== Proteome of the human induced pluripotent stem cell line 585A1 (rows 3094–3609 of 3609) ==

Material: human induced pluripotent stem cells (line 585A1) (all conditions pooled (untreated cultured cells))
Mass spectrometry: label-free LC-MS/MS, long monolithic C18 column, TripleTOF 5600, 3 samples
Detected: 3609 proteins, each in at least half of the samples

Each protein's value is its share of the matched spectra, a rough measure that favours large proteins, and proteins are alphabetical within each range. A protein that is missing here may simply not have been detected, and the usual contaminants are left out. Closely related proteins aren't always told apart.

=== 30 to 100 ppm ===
gene name,description
ACAA1,"3-ketoacyl-CoA thiolase, peroxisomal"
AGPAT4,1-acyl-sn-glycerol-3-phosphate acyltransferase delta
ARMC6,Armadillo repeat-containing protein 6
ARMC8,Armadillo repeat-containing protein 8
ARMCX1,Armadillo repeat-containing X-linked protein 1
BAG5,BAG family molecular chaperone regulator 5
CAPN5,Calpain-5
CEMIP2,Cell surface hyaluronidase CEMIP2
CHMP5,Charged multivesicular body protein 5
COA4,"Cytochrome c oxidase assembly factor 4 homolog, mitochondrial"
COPS8,COP9 signalosome complex subunit 8
COQ8B,"Atypical kinase COQ8B, mitochondrial"
DCUN1D1,DCN1-like protein 1
DDB2,DNA damage-binding protein 2
DENR,Density-regulated protein
DOCK1,Dedicator of cytokinesis protein 1
DST,Dystonin
DYM,Dymeclin
ESRP2,Epithelial splicing regulatory protein 2
FAM177A1,Protein FAM177A1
GLE1,mRNA export factor GLE1
GNL3L,Guanine nucleotide-binding protein-like 3-like protein
GOLIM4,Golgi integral membrane protein 4
IMPA1,Inositol monophosphatase 1
INTS10,Integrator complex subunit 10
MAU2,MAU2 chromatid cohesion factor homolog
MCAT,"Malonyl-CoA-acyl carrier protein transacylase, mitochondrial"
MEAK7,MTOR-associated protein MEAK7
MECP2,Methyl-CpG-binding protein 2
MED17,Mediator of RNA polymerase II transcription subunit 17
MGAT1,"Alpha-1,3-mannosyl-glycoprotein 2-beta-N-acetylglucosaminyltransferase"
MOB1A,MOB kinase activator 1A
MPDZ,Multiple PDZ domain protein
MRPL27,Large ribosomal subunit protein bL27m
NUSAP1,Nucleolar and spindle-associated protein 1
OSBP,Oxysterol-binding protein 1
PAK2,Serine/threonine-protein kinase PAK 2
PARS2,"Probable proline--tRNA ligase, mitochondrial"
PCDH1,Protocadherin-1
PHC1,Polyhomeotic-like protein 1
PLPP1,Phospholipid phosphatase 1
PMM2,Phosphomannomutase 2
POGLUT2,Protein O-glucosyltransferase 2
PPHLN1,Periphilin-1
PPP2R5E,Serine/threonine-protein phosphatase 2A 56 kDa regulatory subunit epsilon isoform
PRR12,Proline-rich protein 12
RAB11FIP1,Rab11 family-interacting protein 1
RABAC1,Prenylated Rab acceptor protein 1
RDH14,Retinol dehydrogenase 14
RRP36,Ribosomal RNA processing protein 36 homolog
SCAF8,SR-related and CTD-associated factor 8
SFSWAP,"Splicing factor, suppressor of white-apricot homolog"
SH3GLB1,Endophilin-B1
SLC39A14,Metal cation symporter ZIP14
SPINDOC,Spindlin interactor and repressor of chromatin-binding protein
SSBP2,Single-stranded DNA-binding protein 2
SURF1,Surfeit locus protein 1
THNSL1,Threonine synthase-like 1
TIMMDC1,"Complex I assembly factor TIMMDC1, mitochondrial"
TOMM20,Mitochondrial import receptor subunit TOM20 homolog
TOMM34,Mitochondrial import receptor subunit TOM34
TPRKB,EKC/KEOPS complex subunit TPRKB
TRAPPC1,Trafficking protein particle complex subunit 1
TRAPPC8,Trafficking protein particle complex subunit 8
TRIP11,Thyroid receptor-interacting protein 11
TRIP13,Pachytene checkpoint protein 2 homolog
TSTD1,Thiosulfate:glutathione sulfurtransferase
TTC1,Tetratricopeptide repeat protein 1
TTF2,Transcription termination factor 2
UBR7,Putative E3 ubiquitin-protein ligase UBR7
VCAN,Versican core protein
VPS13A,Intermembrane lipid transfer protein VPS13A
YBEY,Endoribonuclease YbeY

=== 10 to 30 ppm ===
symbol,protein name
AAR2,Protein AAR2 homolog
ABCF2,ATP-binding cassette sub-family F member 2
ABCF3,ATP-binding cassette sub-family F member 3
ABHD16A,Phosphatidylserine lipase ABHD16A
ACOT1,Acyl-coenzyme A thioesterase 1
ACTR5,Actin-related protein 5
ADI1,Acireductone dioxygenase
ADK,Adenosine kinase
ADNP2,Activity-dependent neuroprotector homeobox protein 2
AIDA,"Axin interactor, dorsalization-associated protein"
AK1,Adenylate kinase isoenzyme 1
ALDH5A1,"Succinate-semialdehyde dehydrogenase, mitochondrial"
ALG2,"Alpha-1,3/1,6-mannosyltransferase ALG2"
ALG5,Dolichyl-phosphate beta-glucosyltransferase
ALOX15,Polyunsaturated fatty acid lipoxygenase ALOX15
ANAPC2,Anaphase-promoting complex subunit 2
ANKZF1,tRNA endonuclease ANKZF1
ANLN,Anillin
ANO6,Anoctamin-6
APPL1,DCC-interacting protein 13-alpha
ARFGEF3,Brefeldin A-inhibited guanine nucleotide-exchange protein 3
ARFIP2,Arfaptin-2
ARHGEF10L,Rho guanine nucleotide exchange factor 10-like protein
ARHGEF40,Rho guanine nucleotide exchange factor 40
ARL14EP,ARL14 effector protein
ATAD2B,ATPase family AAA domain-containing protein 2B
ATAD5,ATPase family AAA domain-containing protein 5
ATF7IP,Activating transcription factor 7-interacting protein 1
ATG4B,Cysteine protease ATG4B
ATP1A2,Sodium/potassium-transporting ATPase subunit alpha-2
ATP1A3,Sodium/potassium-transporting ATPase subunit alpha-3
ATP6V0A2,V-type proton ATPase 116 kDa subunit a 2
ATRN,Attractin
AUH,"Methylglutaconyl-CoA hydratase, mitochondrial"
BCL7C,B-cell CLL/lymphoma 7 protein family member C
BDH1,"D-beta-hydroxybutyrate dehydrogenase, mitochondrial"
BET1L,BET1-like protein
BLOC1S1,Biogenesis of lysosome-related organelles complex 1 subunit 1
BNIP1,Vesicle transport protein SEC20
BRAT1,Integrator complex assembly factor BRAT1
BTAF1,TATA-binding protein-associated factor 172
BUB1B,Mitotic checkpoint serine/threonine-protein kinase BUB1 beta
C1GALT1,Glycoprotein-N-acetylgalactosamine 3-beta-galactosyltransferase 1
C2CD2,C2 domain-containing protein 2
C3orf38,Uncharacterized protein C3orf38
CACHD1,VWFA and cache domain-containing protein 1
CACTIN,Splicing factor Cactin
CASP6,Caspase-6
CCNK,Cyclin-K
CCNYL1,Cyclin-Y-like protein 1
CCS,Copper chaperone for superoxide dismutase
CDC123,Translation initiation factor eIF2 assembly protein
CDC7,Cell division cycle 7-related protein kinase
CDCA5,Sororin
CDIPT,CDP-diacylglycerol--inositol 3-phosphatidyltransferase
CDK17,Cyclin-dependent kinase 17
CDK5RAP1,Mitochondrial tRNA methylthiotransferase CDK5RAP1
CDK9,Cyclin-dependent kinase 9
CDKN2AIP,CDKN2A-interacting protein
CEP164,Centrosomal protein of 164 kDa
CERS4,Ceramide synthase 4
CGGBP1,CGG triplet repeat-binding protein 1
CKAP2,Cytoskeleton-associated protein 2
CLTB,Clathrin light chain B
CMTR1,Cap-specific mRNA (nucleoside-2'-O-)-methyltransferase 1
CNPY4,Protein canopy homolog 4
COA5,Cytochrome c oxidase assembly factor 5
COG4,Conserved oligomeric Golgi complex subunit 4
COQ8A,"Atypical kinase COQ8A, mitochondrial"
COX11,"Cytochrome c oxidase assembly protein COX11, mitochondrial"
COX20,"Cytochrome c oxidase assembly protein COX20, mitochondrial"
CPT1C,Palmitoyl thioesterase CPT1C
CRYBG1,Beta/gamma crystallin domain-containing protein 1
CSRP1,Cysteine and glycine-rich protein 1
CYP20A1,Cytochrome P450 20A1
DCAF1,DDB1- and CUL4-associated factor 1
DCK,Deoxycytidine kinase
DCP1A,mRNA-decapping enzyme 1A
DCTPP1,dCTP pyrophosphatase 1
DDX55,ATP-dependent RNA helicase DDX55
DEGS1,Sphingolipid delta(4)-desaturase DES1
DHFR,Dihydrofolate reductase
DHRS4,Dehydrogenase/reductase SDR family member 4
DHX16,Pre-mRNA-splicing factor ATP-dependent RNA helicase DHX16
DIAPH3,Protein diaphanous homolog 3
DLG5,Disks large homolog 5
DMAC2,Distal membrane-arm assembly complex protein 2
DNAH5,Dynein axonemal heavy chain 5
DNPEP,Aspartyl aminopeptidase
DOCK6,Dedicator of cytokinesis protein 6
DYNC2H1,Cytoplasmic dynein 2 heavy chain 1
DYNLL2,"Dynein light chain 2, cytoplasmic"
DZIP3,E3 ubiquitin-protein ligase DZIP3
EDRF1,Erythroid differentiation-related factor 1
EEF1A2,Elongation factor 1-alpha 2
EI24,Etoposide-induced protein 2.4 homolog
EIF2B1,Translation initiation factor eIF2B subunit alpha
EIF2B2,Translation initiation factor eIF2B subunit beta
EIF2B3,Translation initiation factor eIF2B subunit gamma
EIF2D,Eukaryotic translation initiation factor 2D
ELMOD2,ELMO domain-containing protein 2
ELOVL5,Very long chain fatty acid elongase 5
ELP1,Elongator complex protein 1
ELP3,Elongator complex protein 3
ELP4,Elongator complex protein 4
EPHA2,Ephrin type-A receptor 2
EPS15,Epidermal growth factor receptor substrate 15
ERGIC3,Endoplasmic reticulum-Golgi intermediate compartment protein 3
EXTL3,Exostosin-like 3
EZH2,Histone-lysine N-methyltransferase EZH2
FAF1,FAS-associated factor 1
FAM114A2,Protein FAM114A2
FAM118B,Protein FAM118B
FAM50A,Protein FAM50A
FBXO22,F-box only protein 22
FGFR1,Fibroblast growth factor receptor 1
FIBP,Acidic fibroblast growth factor intracellular-binding protein
FKBP9,Peptidyl-prolyl cis-trans isomerase FKBP9
FMR1,Fragile X messenger ribonucleoprotein 1
FNDC3A,Fibronectin type-III domain-containing protein 3A
FNTB,Protein farnesyltransferase subunit beta
FRAS1,Extracellular matrix organizing protein FRAS1
FRYL,Protein furry homolog-like
FSD1,Fibronectin type III and SPRY domain-containing protein 1
FUCA1,Tissue alpha-L-fucosidase
FUNDC2,FUN14 domain-containing protein 2
FXN,"Frataxin, mitochondrial"
FYTTD1,UAP56-interacting factor
GALK1,Galactokinase
GALNT3,Polypeptide N-acetylgalactosaminyltransferase 3
GATAD1,GATA zinc finger domain-containing protein 1
GATC,"Glutamyl-tRNA(Gln) amidotransferase subunit C, mitochondrial"
GET4,Golgi to ER traffic protein 4 homolog
GFPT2,Glutamine--fructose-6-phosphate aminotransferase [isomerizing] 2
GFUS,GDP-L-fucose synthase
GGCX,Vitamin K-dependent gamma-carboxylase
GGT7,Glutathione hydrolase 7
GID8,Glucose-induced degradation protein 8 homolog
GIGYF1,GRB10-interacting GYF protein 1
GINS3,DNA replication complex GINS protein PSF3
GINS4,DNA replication complex GINS protein SLD5
GLUL,Glutamine synthetase
GNG5,Guanine nucleotide-binding protein G(I)/G(S)/G(O) subunit gamma-5
GNPTAB,N-acetylglucosamine-1-phosphotransferase subunits alpha/beta
GPC2,Glypican-2
GSS,Glutathione synthetase
GTF2H2C,General transcription factor IIH subunit 2-like protein
GXYLT1,Glucoside xylosyltransferase 1
HAUS1,HAUS augmin-like complex subunit 1
HAUS8,HAUS augmin-like complex subunit 8
HDDC2,5'-deoxynucleotidase HDDC2
HEBP2,Heme-binding protein 2
HGS,Hepatocyte growth factor-regulated tyrosine kinase substrate
HMGN5,High mobility group nucleosome-binding domain-containing protein 5
HMMR,Hyaluronan mediated motility receptor
HS2ST1,Heparan sulfate 2-O-sulfotransferase 1
HSD17B7,3-keto-steroid reductase/17-beta-hydroxysteroid dehydrogenase 7
HSD17B8,(3R)-3-hydroxyacyl-CoA dehydrogenase
HSPA13,Heat shock 70 kDa protein 13
HTT,Huntingtin
HYCC1,Hyccin
IDH3B,"Isocitrate dehydrogenase [NAD] subunit beta, mitochondrial"
IDH3G,"Isocitrate dehydrogenase [NAD] subunit gamma, mitochondrial"
IFITM3,Interferon-induced transmembrane protein 3
IKBIP,Inhibitor of nuclear factor kappa-B kinase-interacting protein
ILKAP,Integrin-linked kinase-associated serine/threonine phosphatase 2C
ING2,Inhibitor of growth protein 2
ING5,Inhibitor of growth protein 5
INPP5K,Inositol polyphosphate 5-phosphatase K
INTS12,Integrator complex subunit 12
INTS13,Integrator complex subunit 13
IPO8,Importin-8
IRF3,Interferon regulatory factor 3
IRGQ,Immunity-related GTPase family Q protein
ISCA2,"Iron-sulfur cluster assembly 2 homolog, mitochondrial"
ISY1,Pre-mRNA-splicing factor ISY1 homolog
ITM2B,Integral membrane protein 2B
ITSN1,Intersectin-1
IVNS1ABP,Influenza virus NS1A-binding protein
JPT1,Jupiter microtubule associated homolog 1
KDM2A,Lysine-specific demethylase 2A
KIF1A,Kinesin-like protein KIF1A
KIN,DNA/RNA-binding protein KIN17
KLC4,Kinesin light chain 4
KLHL7,Kelch-like protein 7
KMT2B,Histone-lysine N-methyltransferase 2B
KRI1,Protein KRI1 homolog
L3MBTL3,Lethal(3)malignant brain tumor-like protein 3
LAD1,Ladinin-1
LAMTOR4,Ragulator complex protein LAMTOR4
LIMS2,LIM and senescent cell antigen-like-containing domain protein 2
LLGL2,LLGL scribble cell polarity complex component 2
LMF2,Lipase maturation factor 2
LONP2,"Lon protease homolog 2, peroxisomal"
LRRFIP2,Leucine-rich repeat flightless-interacting protein 2
LSR,Lipolysis-stimulated lipoprotein receptor
LTN1,E3 ubiquitin-protein ligase listerin
LZTS2,Leucine zipper putative tumor suppressor 2
MAGI1,"Membrane-associated guanylate kinase, WW and PDZ domain-containing protein 1"
MAP1LC3B2,Microtubule-associated protein 1 light chain 3 beta 2
MBD1,Methyl-CpG-binding domain protein 1
MCL1,Induced myeloid leukemia cell differentiation protein Mcl-1
MEAF6,Chromatin modification-related protein MEAF6
MED16,Mediator of RNA polymerase II transcription subunit 16
MED20,Mediator of RNA polymerase II transcription subunit 20
MED21,Mediator of RNA polymerase II transcription subunit 21
MED30,Mediator of RNA polymerase II transcription subunit 30
MFF,Mitochondrial fission factor
MIA2,Melanoma inhibitory activity protein 2
MLLT11,Protein AF1q
MMAB,Corrinoid adenosyltransferase MMAB
MME,Neprilysin
MMP15,Matrix metalloproteinase-15
MMTAG2,Multiple myeloma tumor-associated protein 2
MPHOSPH6,M-phase phosphoprotein 6
MPP2,MAGUK p55 subfamily member 2
MRPS12,Small ribosomal subunit protein uS12m
MRPS15,Small ribosomal subunit protein uS15m
MRPS18A,Large ribosomal subunit protein mL66
MRPS33,Small ribosomal subunit protein mS33
MRS2,"Magnesium transporter MRS2 homolog, mitochondrial"
MSL3,MSL complex subunit 3
MT-CO1,Cytochrome c oxidase subunit 1
MTERF3,"Transcription termination factor 3, mitochondrial"
MTIF2,"Translation initiation factor IF-2, mitochondrial"
MYO5B,Unconventional myosin-Vb
NAT14,Probable N-acetyltransferase 14
NBN,Nibrin
NEDD1,Protein NEDD1
NELFA,Negative elongation factor A
NELFE,Negative elongation factor E
NENF,Neudesin
NFXL1,NF-X1-type zinc finger protein NFXL1
NIT2,Omega-amidase NIT2
NME4,"Nucleoside diphosphate kinase, mitochondrial"
NOP10,H/ACA ribonucleoprotein complex subunit 3
NPTN,Neuroplastin
NSD1,"Histone-lysine N-methyltransferase, H3 lysine-36 specific"
NT5C2,Cytosolic purine 5'-nucleotidase
NTMT1,N-terminal Xaa-Pro-Lys N-methyltransferase 1
NUDT1,Oxidized purine nucleoside triphosphate hydrolase
NUDT16,U8 snoRNA-decapping enzyme
NUDT9,"ADP-ribose pyrophosphatase, mitochondrial"
NUP42,Nucleoporin NUP42
OFD1,Centriole and centriolar satellite protein OFD1
OLFML3,Olfactomedin-like protein 3
ORC1,Origin recognition complex subunit 1
OS9,Protein OS-9
PBX1,Pre-B-cell leukemia transcription factor 1
PCBD2,Pterin-4-alpha-carbinolamine dehydratase 2
PDXK,Pyridoxal kinase
PELO,Protein pelota homolog
PEX3,Peroxisomal biogenesis factor 3
PGAP1,GPI inositol-deacylase
PGM2L1,"Glucose 1,6-bisphosphate synthase"
PHF23,PHD finger protein 23
PI4K2A,Phosphatidylinositol 4-kinase type 2-alpha
PI4KA,Phosphatidylinositol 4-kinase alpha
PIH1D1,PIH1 domain-containing protein 1
PIK3R4,Phosphoinositide 3-kinase regulatory subunit 4
PIMREG,Protein PIMREG
PINX1,PIN2/TERF1-interacting telomerase inhibitor 1
PIP4K2A,Phosphatidylinositol 5-phosphate 4-kinase type-2 alpha
PITHD1,PITH domain-containing protein 1
PLA2G15,Lysosomal phospholipase A and acyltransferase
PLBD1,Phospholipase B-like 1
PLGRKT,Plasminogen receptor (KT)
PLS1,Plastin-1
PLTP,Phospholipid transfer protein
PMS1,PMS1 protein homolog 1
PMVK,Phosphomevalonate kinase
PNPO,Pyridoxine-5'-phosphate oxidase
POLA2,DNA polymerase alpha subunit B
POLD3,DNA polymerase delta subunit 3
POLR1F,DNA-directed RNA polymerase I subunit RPA43
POMK,Protein O-mannose kinase
POMP,Proteasome maturation protein
PPDPF,Pancreatic progenitor cell differentiation and proliferation factor
PPFIA1,Liprin-alpha-1
PPP1R18,Phostensin
PPP3R1,Calcineurin subunit B type 1
PPP4R2,Serine/threonine-protein phosphatase 4 regulatory subunit 2
PRC1,Protein regulator of cytokinesis 1
PRKAR1A,cAMP-dependent protein kinase type I-alpha regulatory subunit
PRKCA,Protein kinase C alpha type
PRKD3,Serine/threonine-protein kinase D3
PRMT3,Protein arginine N-methyltransferase 3
PRPS2,Ribose-phosphate pyrophosphokinase 2
PRRC2A,Protein PRRC2A
PRSS8,Prostasin
PSMD9,26S proteasome non-ATPase regulatory subunit 9
PSMG2,Proteasome assembly chaperone 2
PTPRZ1,Receptor-type tyrosine-protein phosphatase zeta
PURB,Transcriptional regulator protein Pur-beta
QTRT1,Queuine tRNA-ribosyltransferase catalytic subunit 1
RAB12,Ras-related protein Rab-12
RAB19,Ras-related protein Rab-19
RAB2B,Ras-related protein Rab-2B
RAB38,Ras-related protein Rab-38
RAB39B,Ras-related protein Rab-39B
RABGAP1,Rab GTPase-activating protein 1
RAMAC,RNA guanine-N7 methyltransferase activating subunit
RANBP9,Ran-binding protein 9
RERE,Arginine-glutamic acid dipeptide repeats protein
RFT1,Man(5)GlcNAc(2)-PP-dolichol translocation protein RFT1
RHBDD2,Rhomboid domain-containing protein 2
RHOC,Rho-related GTP-binding protein RhoC
RIOX2,Ribosomal oxygenase 2
RMND1,Required for meiotic nuclear division protein 1 homolog
RNF213,E3 ubiquitin-protein ligase RNF213
RNF214,RING finger protein 214
RNGTT,mRNA-capping enzyme
ROR1,Inactive tyrosine-protein kinase transmembrane receptor ROR1
RPS19BP1,Active regulator of SIRT1
RRM2,Ribonucleoside-diphosphate reductase subunit M2
RRP8,Ribosomal RNA-processing protein 8
RSPRY1,RING finger and SPRY domain-containing protein 1
RSRC1,Serine/Arginine-related protein 53
SACS,Sacsin
SALL1,Sal-like protein 1
SCAMP2,Secretory carrier-associated membrane protein 2
SCLY,Selenocysteine lyase
SCML2,Sex comb on midleg-like protein 2
SCOC,Short coiled-coil protein
SCYL1,N-terminal kinase-like protein
SDF2L1,Stromal cell-derived factor 2-like protein 1
SEC24B,Protein transport protein Sec24B
SEC24D,Protein transport protein Sec24D
SEC62,Translocation protein SEC62
SERPING1,Plasma protease C1 inhibitor
SFRP2,Secreted frizzled-related protein 2
SGSH,N-sulphoglucosamine sulphohydrolase
SIN3B,Paired amphipathic helix protein Sin3b
SIPA1L1,Signal-induced proliferation-associated 1-like protein 1
SIRT3,"NAD-dependent protein deacetylase sirtuin-3, mitochondrial"
SKP2,S-phase kinase-associated protein 2
SLC16A3,Monocarboxylate transporter 4
SLC25A29,Mitochondrial basic amino acids transporter
SLC27A1,Long-chain fatty acid transport protein 1
SLC30A9,"Proton-coupled zinc antiporter SLC30A9, mitochondrial"
SLC35F2,Solute carrier family 35 member F2
SLC38A2,Sodium-coupled neutral amino acid symporter 2
SLC39A1,Zinc transporter ZIP1
SLC39A10,Zinc transporter ZIP10
SLC44A1,Choline transporter-like protein 1
SLU7,Pre-mRNA-splicing factor SLU7
SMAD5,Mothers against decapentaplegic homolog 5
SNAPIN,SNARE-associated protein Snapin
SNX12,Sorting nexin-12
SNX4,Sorting nexin-4
SPAG5,Sperm-associated antigen 5
SPAG7,Sperm-associated antigen 7
SPECC1,Cytospin-B
SPECC1L,Cytospin-A
SPG7,Mitochondrial inner membrane m-AAA protease component paraplegin
SRCAP,Helicase SRCAP
SS18,Protein SSXT
SSU72,RNA polymerase II subunit A C-terminal domain phosphatase SSU72
STAU2,Double-stranded RNA-binding protein Staufen homolog 2
STRIP1,Striatin-interacting protein 1
STX4,Syntaxin-4
SUN2,SUN domain-containing protein 2
TAF1C,TATA box-binding protein-associated factor RNA polymerase I subunit C
TAMM41,"Phosphatidate cytidylyltransferase, mitochondrial"
TBC1D17,TBC1 domain family member 17
TBCC,Tubulin-specific chaperone C
TCF20,Transcription factor 20
TCF25,Ribosome quality control complex subunit TCF25
TERF2,Telomeric repeat-binding factor 2
TFB2M,"Dimethyladenosine transferase 2, mitochondrial"
TGFBR1,TGF-beta receptor type-1
THOP1,Thimet oligopeptidase
THUMPD3,tRNA (guanine(6)-N(2))-methyltransferase THUMP3
TIGAR,"Fructose-2,6-bisphosphatase TIGAR"
TIMELESS,Protein timeless homolog
TIMM10,Mitochondrial import inner membrane translocase subunit Tim10
TIMM21,Mitochondrial import inner membrane translocase subunit Tim21
TIMM29,Mitochondrial import inner membrane translocase subunit Tim29
TLN2,Talin-2
TM7SF2,Delta(14)-sterol reductase TM7SF2
TMEM230,Transmembrane protein 230
TMEM87A,Transmembrane protein 87A
TMLHE,"Trimethyllysine dioxygenase, mitochondrial"
TMT1A,Thiol S-methyltransferase TMT1A
TOR1AIP2,Torsin-1A-interacting protein 2
TP53I3,Quinone oxidoreductase PIG3
TP53RK,EKC/KEOPS complex subunit TP53RK
TPST2,Protein-tyrosine sulfotransferase 2
TRAM1,Translocating chain-associated membrane protein 1
TRIAP1,TP53-regulated inhibitor of apoptosis 1
TRIM2,Tripartite motif-containing protein 2
TRIP10,Cdc42-interacting protein 4
TRIR,Telomerase RNA component interacting RNase
TSC2,Tuberin
TTC19,"Tetratricopeptide repeat protein 19, mitochondrial"
TTN,Titin
TUT4,Terminal uridylyltransferase 4
UBE2S,Ubiquitin-conjugating enzyme E2 S
UBL5,Ubiquitin-like protein 5
UBP1,Upstream-binding protein 1
UBQLN2,Ubiquilin-2
UBXN1,UBX domain-containing protein 1
UCK2,Uridine-cytidine kinase 2
UFD1,Ubiquitin recognition factor in ER-associated degradation protein 1
UGT3A2,UDP-glucuronosyltransferase 3A2
UNC13B,Protein unc-13 homolog B
UNG,Uracil-DNA glycosylase
USF1,Upstream stimulatory factor 1
USP13,Ubiquitin carboxyl-terminal hydrolase 13
USP46,Ubiquitin carboxyl-terminal hydrolase 46
VAMP7,Vesicle-associated membrane protein 7
VAMP8,Vesicle-associated membrane protein 8
VPS11,Vacuolar protein sorting-associated protein 11 homolog
VPS16,Vacuolar protein sorting-associated protein 16 homolog
VPS18,Vacuolar protein sorting-associated protein 18 homolog
VPS26B,Vacuolar protein sorting-associated protein 26B
VPS28,Vacuolar protein sorting-associated protein 28 homolog
VPS33B,Vacuolar protein sorting-associated protein 33B
VPS51,Vacuolar protein sorting-associated protein 51 homolog
VWA8,von Willebrand factor A domain-containing protein 8
WASF2,Actin-binding protein WASF2
WASHC5,WASH complex subunit 5
WASL,Actin nucleation-promoting factor WASL
WBP2,WW domain-binding protein 2
WDR26,WD repeat-containing protein 26
WDR4,tRNA (guanine-N(7)-)-methyltransferase non-catalytic subunit WDR4
WDR70,WD repeat-containing protein 70
WDR89,WD repeat-containing protein 89
WNK1,Serine/threonine-protein kinase WNK1
WRAP53,Telomerase Cajal body protein 1
XIRP2,Xin actin-binding repeat-containing protein 2
XRCC4,DNA repair protein XRCC4
YAP1,Transcriptional coactivator YAP1
YIPF4,Protein YIPF4
YIPF5,Protein YIPF5
YKT6,Synaptobrevin homolog YKT6
ZMAT2,Zinc finger matrin-type protein 2
ZNF121,Zinc finger protein 121
ZNF24,Zinc finger protein 24
ZNF48,Zinc finger protein 48
ZNF593,Zinc finger protein 593
ZNF787,Zinc finger protein 787
ZNG1E,Zinc-regulated GTPase metalloprotein activator 1E